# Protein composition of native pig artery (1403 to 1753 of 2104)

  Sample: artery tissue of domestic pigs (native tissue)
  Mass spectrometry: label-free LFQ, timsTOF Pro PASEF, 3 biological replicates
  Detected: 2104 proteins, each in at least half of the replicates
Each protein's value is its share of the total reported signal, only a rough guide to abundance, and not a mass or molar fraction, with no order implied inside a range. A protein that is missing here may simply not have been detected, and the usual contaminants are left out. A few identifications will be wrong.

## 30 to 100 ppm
A0A286ZXF1 (Cytochrome-b5 reductase); A0A480IL49 (Rho GTPase-activating protein 17 isoform 1); A0A4X1SH92 (SERPIN domain-containing protein); A0A4X1ST78 (Pyruvate dehydrogenase phosphatase regulatory subunit, mitochondrial isoform 1); A0A4X1SWJ4 (Aldolase_II domain-containing protein); A0A4X1T0R2 (GB1/RHD3-type G domain-containing protein); A0A4X1UVP1 (GDP-4-keto-6-deoxy-D-mannose-3,5-epimerase-4-reductase); A0A4X1VSX2 (Rho guanine nucleotide exchange factor 10 isoform X3); A0A4X1VWW3 (Protein argonaute-1 isoform 1); A0A5G2QLB4 (Ribonucleoside-diphosphate reductase); A0A5G2QNC8 (UDENN domain-containing protein); A0A5G2QNU8 (WH1 domain-containing protein); A0A5G2QRI9 (Protein diaphanous homolog 1 isoform 1-like).
A0SEH0 (Complement component C6); ABI3BP (Uncharacterized protein) [A0A5G2QWN3]; ACADM (Medium-chain specific acyl-CoA dehydrogenase, mitochondrial) [P41367]; ACBD3 (Uncharacterized protein) [I3LPF1]; ACCS (1-aminocyclopropane-1-carboxylate synthase-like protein 1) [F1SHI0]; ADAMTSL1 (Uncharacterized protein) [A0A4X1WBD2]; ADSL (Adenylosuccinate lyase) [A0A5G2QYT3]; AHSA1 (Aha1_N domain-containing protein) [A0A4X1T4G7]; AIFM1 (Uncharacterized protein) [A0A4X1W9D7]; AIP (AH receptor-interacting protein) [A0A4X1T3G1]; AK4 (Adenylate kinase 4, mitochondrial) [B1NI70]; ALCAM (Activated leukocyte cell adhesion molecule) [A0A4X1SHK3]; ALDH18A1 (Delta-1-pyrroline-5-carboxylate synthase) [F1SC47].
ANKFY1 (Uncharacterized protein) [A0A287B555]; AP1G1 (AP-1 complex subunit gamma) [A0A5K1VTT2]; APEX1 (DNA-(apurinic or apyrimidinic site) endonuclease) [B6VAP9]; APRT (Adenine phosphoribosyltransferase) [A0A4X1TEA2]; ARF6 (ADP-ribosylation factor 6) [Q007T5]; ARHGAP10 (Uncharacterized protein) [A0A4X1SHU8]; ARHGDIB (Uncharacterized protein) [A0A4X1V4G4]; ARL1 (ADP-ribosylation factor-like protein 1) [Q52NJ5]; ARL3 (ADP-ribosylation factor-like protein 3) [Q52NJ4]; ARMCX3 (Arm_2 domain-containing protein) [A0A287BGW5]; ASL (Uncharacterized protein) [A0A4X1SZH6]; ATG7 (Ubiquitin-like modifier-activating enzyme ATG7) [A0A287AK56]; ATIC (5-aminoimidazole-4-carboxamide ribonucleotide formyltransferase) [A0A5G2QLF6].
ATP1B1 (Sodium/potassium-transporting ATPase subunit beta-1) [P05027]; ATP5PO (ATP synthase peripheral stalk subunit OSCP, mitochondrial) [Q2EN81]; B3GLCT (Uncharacterized protein) [A0A287BMM2]; BCKDHB (Transket_pyr domain-containing protein) [F1RQL3]; BLVRB (Flavin reductase (NADPH)) [I3LQH7]; BSG (Ig-like domain-containing protein) [A0A5G2QW86]; BST1 (ADP-ribosyl cyclase/cyclic ADP-ribose hydrolase) [A0A4X1VFI7]; BUB3 (WD_REPEATS_REGION domain-containing protein) [A0A4X1SEJ6]; CAB39 (Uncharacterized protein) [A0A4X1TJF4]; CAMKK2 (Calcium/calmodulin-dependent protein kinase kinase 2 isoform 4) [A0A4X1U2G6]; CAND2 (TIP120 domain-containing protein) [F1SQ89]; CAPN7 (Calpain-7) [A0FKG7]; CAPRIN1 (Caprin-1 isoform 1) [A0A287BDU1].
CARKD (ATP-dependent (S)-NAD(P)H-hydrate dehydratase) [A0A4X1U1Z0]; CASP6 (Uncharacterized protein) [A0A4X1UXQ4]; CBX1 (Uncharacterized protein) [F1RWH1]; CCAR2 (Cell cycle and apoptosis regulator protein 2) [A0A4X1VER4]; CD2AP (Uncharacterized protein) [A0A4X1V1I4]; CDK5RAP1 (Uncharacterized protein) [F1S4Z9]; CELF1 (Uncharacterized protein) [A0A286ZW77]; CELF2 (Uncharacterized protein) [A0A4X1TE76]; CENPV (GFA domain-containing protein) [A0A5G2R844]; CHID1 (Glyco_18 domain-containing protein) [A0A5G2RG76]; CLASP1 (Uncharacterized protein) [A0A286ZTD6]; CMBL (Carboxymethylenebutenolidase homolog) [A0A4X1TPN4]; COL7A1 (Uncharacterized protein) [A0A4X1T059].
COLGALT1 (Uncharacterized protein) [A0A4X1UDT4]; COPS7A (PCI domain-containing protein) [A0A5G2QJQ6]; COPZ1 (Coatomer subunit zeta) [A0A5G2QBJ4]; CORO2B (Coronin) [A0A4X1T727]; COX4I2 (Uncharacterized protein) [A0A287A440]; COX6B (Cytochrome c oxidase subunit) [A0A4X1TG97]; CPNE2 (Copine-2) [A0A287AKE4]; CPT2 (Carn_acyltransf domain-containing protein) [A0A4X1WAT7]; CRKL (Uncharacterized protein) [A0A4X1UYQ0]; CRTAP (Uncharacterized protein) [A0A4X1UAM1]; CRTC3 (Uncharacterized protein) [A0A4X1UIZ4]; CSNK2B (Casein kinase II subunit beta) [P67872]; CSRP2 (Uncharacterized protein) [A0A5G2QYU2].
CSTB (Cystatin-B) [Q29290]; CTNND1 (Uncharacterized protein) [A0A287ACZ3]; CTRC (Uncharacterized protein) [F1SUW3]; CUL2 (CULLIN_2 domain-containing protein) [A0A5G2RFR7]; CYB5B (Cytochrome b5 heme-binding domain-containing protein) [A0A4X1SGH4]; DCTN5 (Dynactin subunit 5) [A0A286ZK88]; DENND2A (DENN domain-containing protein 2A isoform a) [A0A286ZVQ4]; DENR (Density-regulated protein) [A0A4X1UG52]; DHRS4 (Dehydrogenase/reductase SDR family member 4) [Q8WNV7]; DIAPH2 (Uncharacterized protein) [F1S1M8]; DOCK7 (Uncharacterized protein) [A0A286ZJI5]; DPM1 (Dolichol-phosphate mannosyltransferase subunit 1) [A5GFZ5]; DPP3 (Dipeptidyl peptidase 3) [A0A5G2RH47].
DPP8 (Uncharacterized protein) [A0A4X1TEA6]; DPYD (Dihydropyrimidine dehydrogenase [NADP(+)]) [Q28943]; DRG1 (OBG-type G domain-containing protein) [A0A5G2R9F2]; DYNLT3 (Uncharacterized protein) [A0A4X1VCQ2]; DYSF (Uncharacterized protein) [A0A4X1W8N8]; ECHDC1 (Uncharacterized protein) [A0A4X1UF11]; EEF1E1 (GST C-terminal domain-containing protein) [A0A286ZWJ2]; EIF1AY (Eukaryotic translation initiation factor 4C) [A0A4X1TIB5]; EIF2B3 (NTP_transferase domain-containing protein) [A0A4X1WA44]; EIF3H (Eukaryotic translation initiation factor 3 subunit H) [A0A4X1T8R1]; EIF4A1 (RNA helicase) [A0A287A8V1]; EIF4G1 (Uncharacterized protein) [A0A4X1UP28]; EIF4G2 (Uncharacterized protein) [A0A5G2RLT1].
ELMO1 (ELMO domain-containing protein) [A0A4X1W7L7]; EML3 (WD_REPEATS_REGION domain-containing protein) [A0A4X1VLZ8]; ENOSF1 (L-fuconate dehydratase) [A0A4X1VRE7]; EPHX1 (Epoxide hydrolase 1) [P79381]; ERAP1 (Aminopeptidase) [K9J6I5]; ERAP2 (Aminopeptidase) [I3L8L2]; ERP29 (Endoplasmic reticulum resident protein 29) [F1RJM2]; ETFB (Electron transfer flavoprotein subunit beta) [Q6UAQ8]; EXOC4 (Exocyst complex component Sec8) [F1SNG6]; F1RMV5 (Lactamase_B domain-containing protein); F1S4Y0 (Acetyl-coenzyme A synthetase, cytoplasmic isoform 3); F2Z567 (60S ribosomal protein L8); F2Z581 (Histone domain-containing protein).
FAM98B (Uncharacterized protein) [A0A4X1UND6]; FDPS (Uncharacterized protein) [D0G6X4]; FETUB (Fetuin-B isoform 1) [F1SFI6]; FKBP1A (Peptidylprolyl isomerase) [A0A4X1SKD0]; FKBP2 (Peptidylprolyl isomerase) [A0A4X1VG74]; FKBP8 (Peptidylprolyl isomerase) [A0A287AWK4]; FLNB (Uncharacterized protein) [A0A4X1VIJ8]; FOLR3 (Folate binding protein) [P79388]; GALNT16 (Polypeptide N-acetylgalactosaminyltransferase) [A0A5G2RCR2]; GBP1 (Guanylate binding protein 1) [W5TZE9]; GCLC (Gamma-ECS) [A0A4X1UI52]; GCN1 (TOG domain-containing protein) [A0A5G2R8A8]; GLB1 (Beta-galactosidase) [A0A0B8S080].
GLRX3 (Glutaredoxin-3) [A0A480M761]; GLT8D1 (Uncharacterized protein) [F1SH98]; GMDS (GDP-D-mannose dehydratase) [A0A287BMI3]; GNAO1 (Uncharacterized protein) [A0A4X1UBZ9]; GPX7 (Glutathione peroxidase) [A0A287A2G6]; GRB2 (Uncharacterized protein) [A0A4X1UZ75]; GUCY1A1 (Guanylate cyclase) [A0A5G2QIK9]; GUK1 (Guanylate kinase) [P31006]; GUSB (Beta-glucuronidase) [Q4FAT7]; HDAC1 (Histone deacetylase 1) [A0A5G2RAM8]; HNMT (Histamine N-methyltransferase) [A0A287AA45]; HNRNPH2 (Heterogeneous nuclear ribonucleoprotein H2) [A0A287A9H4]; HNRNPUL1 (B30.2/SPRY domain-containing protein) [A0A5G2QXJ5].
HPRT1 (Hypoxanthine-guanine phosphoribosyltransferase) [Q45FY6]; HTRA3 (Uncharacterized protein) [A0A5G2QFR3]; HYOU1 (Uncharacterized protein) [A0A4X1SIV3]; I3LP37 (AIR synthase); IDE (Uncharacterized protein) [F1SC98]; IDI1 (Isopentenyl-diphosphate Delta-isomerase) [A0A4X1T1T4]; JPH2 (Junctophilin) [F1SDT0]; K7N7E7 (Mannosyl-oligosaccharide glucosidase); K9J4W0 (Inter-alpha-trypsin inhibitor heavy chain H5); KDELR1 (ER lumen protein-retaining receptor) [A0A4X1W1X6]; KLC1 (Kinesin light chain) [A0A4X1TVY5]; KPNA6 (Importin subunit alpha) [A0A4X1VYS4]; L3HYPDH (Trans-3-hydroxy-L-proline dehydratase) [A0A4X1WE06].
LAMTOR2 (Ragulator complex protein LAMTOR2) [F2Z518]; LEMD2 (LEM domain-containing protein 2 isoform 1) [A0A5G2R001]; LOC100154044 (RRM domain-containing protein) [A0A4X1SF84]; LOC100513346 (Coronin) [A0A5G2RCN1]; LOC100622780 (Thymopoietin) [A0A286ZRK0]; LOC110255360 (VLIG-type G domain-containing protein) [F1RMQ6]; LRPPRC (Leucine-rich PPR motif-containing protein, mitochondrial isoform X1) [I3LIC2]; LRRC40 (Uncharacterized protein) [A0A4X1U8T1]; LSS (Terpene cyclase/mutase family member) [A0A4X1T4L1]; LZIC (Leucine zipper and CTNNBIP1 domain-containing protein) [A0A287A837]; LZTFL1 (Leucine zipper transcription factor-like protein 1) [A0A4X1T8S2]; M6PR (Uncharacterized protein) [A0A480WYK9]; MAN2A1 (Alpha-mannosidase) [A0A5G2R708].
MAP7D1 (Uncharacterized protein) [A0A5G2R5C6]; MAPRE2 (Microtubule-associated protein RP/EB family member 2) [A0A4X1VEX8]; MCCC1 (Uncharacterized protein) [A0A4X1UXD8]; ME2 (Malic enzyme) [A0A5G2QSJ2]; MECP2 (Methyl-CpG-binding protein 2) [A0A5G2QE26]; MICAL1 (F-actin monooxygenase) [A0A4X1V7U4]; MMRN1 (Multimerin-1 isoform X2) [F1RW71]; MSI2 (Uncharacterized protein) [A0A4X1SIQ3]; MSRB3 (Peptide-methionine (R)-S-oxide reductase) [A0A287ACA3]; MT-ND4 (NADH-ubiquinone oxidoreductase chain 4) [O79881]; MTCH1 (Uncharacterized protein) [A0A5G2R805]; MTCH2 (Uncharacterized protein) [A0A4X1VS95]; MVB12A (ESCRT-I complex subunit MVB12A) [A0A287AP77].
MYDGF (Uncharacterized protein) [A0A4X1VS94]; NAGA (Alpha-galactosidase) [A0A287BPG3]; NAP1L4 (Uncharacterized protein) [A0A4X1U3Y3]; NDRG1 (N-myc downstream-regulated gene 1 protein) [A0A4X1SQA8]; NDUFA13 (Complex I-B16.6) [A0A4X1U1Y7]; NDUFV2 (NADH dehydrogenase [ubiquinone] flavoprotein 2, mitochondrial) [A0A4X1VR45]; NES (IF rod domain-containing protein) [I3LNY6]; NFIB (Nuclear factor 1) [A0A5G2R6Q6]; NFIC (Nuclear factor 1) [A0A4X1VSP7]; NIPSNAP1 (NIPSNAP domain-containing protein) [A0A287AGE2]; NIPSNAP2 (NIPSNAP domain-containing protein) [A0A5G2QPT6]; NOP58 (Nop domain-containing protein) [A0A4X1VAM9]; NOTO (SET domain-containing protein) [A0A4X1W7Y2].
NPM1 (Nucleophosmin) [A0A5G2QKS9]; NRBP1 (Nuclear receptor-binding protein isoform 1) [A0A286ZTN0]; NUCB1 (Nucleobindin-1) [A0A4X1VZJ2]; NUDC (Nuclear distribution protein C homolog) [A0A4X1UR50]; NUDT5 (Nudix hydrolase domain-containing protein) [A0A480XE17]; NUP205 (Uncharacterized protein) [A0A287AGD7]; OMD (Osteomodulin) [F1SUE2]; OSBP (Oxysterol-binding protein) [F1RMJ9]; PANK4 (4-phosphopantetheine phosphatase) [A0A5G2RBM1]; PAWR (Uncharacterized protein) [A0A287ARB3]; PBDC1 (Polysacc_synt_4 domain-containing protein) [I3LSY9]; PCCB (Propionyl-CoA carboxylase beta chain, mitochondrial) [P79384]; PDE5A (Phosphodiesterase) [A0A287B475].
PGM2 (Uncharacterized protein) [A0A5G2R3V4]; PGRMC1 (Membrane-associated progesterone receptor component 1) [Q95250]; PHPT1 (14 kDa phosphohistidine phosphatase) [P59083]; PITHD1 (PITH domain-containing protein) [A0A4X1VZ34]; PITPNB (Uncharacterized protein) [A0A5G2QWS9]; PITRM1 (Pitrilysin metalloproteinase 1) [A0A287BCS4]; PKN1 (Uncharacterized protein) [F1SCF6]; PKN2 (Protein kinase C) [F1S4D4]; PLA2G4A (Phospholipase A2) [A0A4X1TRG4]; PLCE1 (Phosphoinositide phospholipase C) [F1SC67]; PLCL1 (Phosphoinositide phospholipase C) [A0A4X1V9Q3]; PLOD1 (Procollagen-lysine 5-dioxygenase) [A0A4X1W9E2]; PLSCR3 (Phospholipid scramblase) [A0A287AHD9].
PLXDC1 (Uncharacterized protein) [F1RWK7]; PPA1 (Inorganic diphosphatase) [A0A5G2QKC9]; PPCS (Uncharacterized protein) [F1SF93]; PRKAG1 (5'-AMP-activated protein kinase subunit gamma-1) [Q09138]; PRKAR2B (Uncharacterized protein) [A0A4X1V4Z6]; PRKCD (Protein kinase C delta type) [A0A287B8W9]; PRKRA (Uncharacterized protein) [A0A4X1UG29]; PROS1 (Vitamin K-dependent protein S) [A0A5G2R920]; PROSC (Pyridoxal phosphate homeostasis protein) [F1RX84]; PRPF19 (PRP19/PSO4 homolog) [B2CCY7]; PRUNE1 (DHHA2 domain-containing protein) [A0A5G2Q9P0]; PRXL2A (Uncharacterized protein) [A0A4X1SGU4]; PSMD7 (MPN domain-containing protein) [A0A287AEH0].
PSMD8 (26S proteasome non-ATPase regulatory subunit 8) [A0A4X1T8R9]; PTGR2 (15-oxoprostaglandin 13-reductase) [A0A4X1TMG5]; PTPN1 (Tyrosine-protein phosphatase non-receptor type) [A0A4X1UM09]; PYCR1 (Pyrroline-5-carboxylate reductase) [A0A5G2QE95]; PYCR3 (Pyrroline-5-carboxylate reductase) [A0A4X1UVS0]; RAB2B (Ras-related protein Rab-2B isoform 1) [F1S8J6]; RAD21 (Uncharacterized protein) [K7GRP9]; RAD23B (UV excision repair protein RAD23) [A0A4X1VCP8]; RASA3 (Uncharacterized protein) [A0A287A546]; RBM14 (RNA-binding protein 14 isoform 1) [A0A287B401]; RBM39 (Uncharacterized protein) [A0A286ZZA4]; RBMX (Uncharacterized protein) [K7GRX3]; RCN3 (Uncharacterized protein) [I3LMU6].
RHEB (Uncharacterized protein) [A0A287A6X6]; RIC8A (Protein Ric-8A) [A0A4X1W0M4]; RIGI (Antiviral innate immune response receptor RIG-I) [Q9GLV6]; RMDN1 (Regulator of microtubule dynamics protein 1 isoform X2) [A0A4X1UF24]; RPL27 (Large ribosomal subunit protein eL27) [A1XQU5]; RPL27A (60S ribosomal protein L27a) [F1RGC0]; RTN3 (Reticulon) [A0A287BB01]; S100A11 (Protein S100-A11) [P31950]; SARM1 (NAD(+) hydrolase SARM1) [I3L5V6]; SART3 (Uncharacterized protein) [I3LQ20]; SBDS (Ribosome maturation protein SBDS) [F1RJJ3]; SCFD2 (Uncharacterized protein) [A0A5G2Q8C9]; SCRN1 (Secernin-3 isoform X1) [F1SIG7].
SELENOF (Selenoprotein F) [A1Z623]; SEPTIN5 (Septin-5) [A0A173G6H0]; SFRP1 (Secreted frizzled-related protein 1) [K7GNP5]; SH3BGRL3 (Uncharacterized protein) [A0A286ZWS0]; SLC25A13 (Uncharacterized protein) [A0A4X1TTY0]; SLMAP (FHA domain-containing protein) [A0A4X1VKF1]; SMC3 (SMC hinge domain-containing protein) [A0A4X1TGU4]; SMOC2 (Uncharacterized protein) [A0A287B457]; SNRPD3 (Small nuclear ribonucleoprotein Sm D3) [A0A5G2QV25]; SNX1 (Sorting nexin-1) [I3LJ78]; SNX4 (PX domain-containing protein) [A0A287BTI1]; SNX5 (Sorting nexin) [F1SBI1]; SNX6 (Vps5 domain-containing protein) [A0A287BQY8].
SORD (Sorbitol dehydrogenase) [A0A4X1VDW7]; SPTLC1 (Uncharacterized protein) [A0A5G2R287]; SRP68 (Signal recognition particle subunit SRP68) [A0A5G2R2C4]; SSC5D (Uncharacterized protein) [A0A4X1UB30]; SSRP1 (FACT complex subunit SSRP1) [A0A286ZSH4]; STAG2 (SCD domain-containing protein) [A0A4X1W7N2]; STAM (Uncharacterized protein) [F1RWA6]; STK24 (Protein kinase domain-containing protein) [A0A5G2RG17]; STON2 (Stonin-2) [A0A4X1SZL5]; SUB1 (Activated RNA polymerase II transcriptional coactivator p15) [A0A4X1TGA9]; SUCLA2 (Succinate--CoA ligase [ADP-forming] subunit beta, mitochondrial) [O97580]; SUPT16H (FACT complex subunit) [F1S8K5]; TAPBP (Tapasin) [K9J6K1].
TBC1D15 (Rab-GAP TBC domain-containing protein) [A0A287ARR2]; TBC1D24 (TBC1 domain family member 24) [A0A4X1VTM9]; TFG (Protein TFG isoform X1) [I3LNI2]; THSD4 (PLAC domain-containing protein) [F1SIR7]; TIMM44 (Tim44 domain-containing protein) [A0A4X1VID6]; TIPRL (TIP41-like protein) [A0A4X1V3B6]; TJP1 (Uncharacterized protein) [A0A287AHM9]; TM9SF3 (Transmembrane 9 superfamily member) [A0A4X1UGK8]; TNC (Tenascin) [A0A287AVF2]; TOM1L2 (Uncharacterized protein) [A0A5G2QKX9]; TOMM70 (TPR_REGION domain-containing protein) [A0A4X1UVN9]; TRADD (Tumor necrosis factor receptor type 1-associated DEATH domain protein) [A0A287BPE4]; TRIP10 (Uncharacterized protein) [F1SCM9].
TSFM (Elongation factor Ts, mitochondrial) [A0A5G2QFS9]; TTR (Transthyretin) [P50390]; TUBGCP2 (Gamma-tubulin complex component) [A0A4X1V7N6]; UBA2 (ThiF domain-containing protein) [F1RNU6]; UGP2 (UTP--glucose-1-phosphate uridylyltransferase) [P79303]; USP14 (Ubiquitin carboxyl-terminal hydrolase) [A0A4X1VR78]; VP26B (Vacuolar protein sorting 26-like protein B) [B6EAV3]; VPS13C (Vacuolar protein sorting-associated protein 13C isoform 2B) [K9IVR2]; VPS33A (Uncharacterized protein) [A0A4X1U927]; VPS35L (VPS35 endosomal protein sorting factor-like) [A0A4X1VIC9]; VPS36 (ESCRT-II complex subunit VPS36) [A0A4X1SQV2]; XRCC6 (ATP-dependent DNA helicase 2 subunit 1) [A0A287BJK2]; ZBTB20 (Uncharacterized protein) [A0A4X1T082].
ZW10 (Uncharacterized protein) [A0A4X1T911].

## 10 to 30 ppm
A0A481CF67 (PDZ domain-containing protein 2); A0A4X1SJ64 (Arginyl-tRNA--protein transferase 1); A0A4X1V380 (Actin-like protein 6A isoform 1); ADA (Adenosine aminohydrolase) [A0A5G2QU98]; ANKMY2 (Uncharacterized protein) [A0A4X1TE01]; AP3B1 (AP-3 complex subunit beta) [F1S2G1]; CNOT1 (Uncharacterized protein) [A0A4X1UWH9]; CNP (2,3-cyclic-nucleotide 3-phosphodiesterase) [A0A4X1U2F5]; COQ5 (2-methoxy-6-polyprenyl-1,4-benzoquinol methylase, mitochondrial) [A0A4X1T4N3]; CRIP2 (Cysteine-rich protein 2) [A0A165DE67]; CSAD (Uncharacterized protein) [A0A4X1WBH1]; CYB5A (Cytochrome b5) [P00172]; DERA (2-deoxy-D-ribose 5-phosphate aldolase) [A0A5G2RGG3]; DNAJB11 (DnaJ homolog subfamily B member 11) [F1SFJ8].
EHHADH (Enoyl-CoA hydratase) [A0A287ACP9]; ELP3 (Elongator complex protein 3) [A0A5G2QE20]; F1S573 (Alpha-amylase); FAM3C (Protein FAM3C) [A0A480TAV6]; GJA1 (Gap junction alpha-1 protein) [Q29101]; GMPPA (Mannose-1-phosphate guanylyltransferase regulatory subunit alpha) [I3LUP1]; GPHN (Domain E) [A0A287AFJ9]; I3LK72 (Acyl-CoA synthetase family member 3, mitochondrial isoform X1); ITCH (E3 ubiquitin-protein ligase) [A0A4X1UF89]; LOC100511343 (Glycoprotein IIIb) [A0A4X1SIC0]; LRRFIP2 (Uncharacterized protein) [A0A4X1U418]; NDUFC2 (Uncharacterized protein) [A0A4X1UDD1]; NLRX1 (NLR family member X1) [E7CF08]; NMT1 (Glycylpeptide N-tetradecanoyltransferase) [A0A4X1TFR9].
NOTCH3 (Uncharacterized protein) [I3LB93]; NPTN (Uncharacterized protein) [A0A4X1TL26]; NUP133 (Nucleoporin_C domain-containing protein) [A0A287AEM6]; OSTF1 (Osteoclast-stimulating factor 1) [Q8MJ49]; PCYT1A (CTP_transf_like domain-containing protein) [F1SQV8]; PITPNA (Uncharacterized protein) [A0A5G2QKM6]; PPP1R14C (Protein phosphatase 1 regulatory subunit 14C) [A0A5G2RL03]; PSAT1 (Phosphoserine aminotransferase) [A0A4X1W2A7]; TNPO3 (Xpo1 domain-containing protein) [A0A287BIZ1]; UCHL5 (Ubiquitin carboxyl-terminal hydrolase isozyme L5) [Q06AT3].